**Drosophila melanogaster CTCF CTCF**

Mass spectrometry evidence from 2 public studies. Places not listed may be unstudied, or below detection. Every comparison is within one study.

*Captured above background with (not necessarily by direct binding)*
* meta-loop anchor L34_A39 DNA vs control DNA pull-down — DNA pull-downs of in vitro assembled chromatin from Drosophila melanogaster embryo extract incubated with adult head nuclear extract — 75x (n=3)
* meta-loop anchor L34_A42 DNA vs control DNA pull-down — DNA pull-downs of in vitro assembled chromatin from Drosophila melanogaster embryo extract incubated with adult head nuclear extract — 72x (n=3)
* hangover-FLAG anti-FLAG IP vs untagged control anti-FLAG IP — nuclear extracts of Drosophila S2 cells — 5.2x (n=3)
* hangover-GFP anti-GFP IP vs untagged control anti-GFP IP — nuclear extracts of Drosophila S2 cells — 7.8x (n=3)